**LOC100817492 – E1 ubiquitin-activating enzyme, Glycine max**

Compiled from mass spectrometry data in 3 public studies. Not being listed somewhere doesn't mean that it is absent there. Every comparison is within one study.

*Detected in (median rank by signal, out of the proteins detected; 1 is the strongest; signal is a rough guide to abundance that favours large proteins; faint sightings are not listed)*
  root; rank 1200 of 5500 (1 study)
  alternative protein food; rank 1400 of 4300 (1 study)
  leaf; rank 4300 of 7200 (1 study)